**Sus scrofa myosin-14 isoform X6 (XP_020950448.1)**

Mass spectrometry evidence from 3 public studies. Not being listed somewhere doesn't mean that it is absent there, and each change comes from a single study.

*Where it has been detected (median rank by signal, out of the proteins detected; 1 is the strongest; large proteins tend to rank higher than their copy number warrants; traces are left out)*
- muscle satellite cells [no. 240 of 2700 (1 study)]
- skeletal muscle (thigh) [no. 670 of 1700 (1 study)]
- skeletal muscle (upper arm) [no. 780 of 1600 (1 study)]
- skeletal muscle [no. 980 of 1800 (2 studies, 750 to 1200)]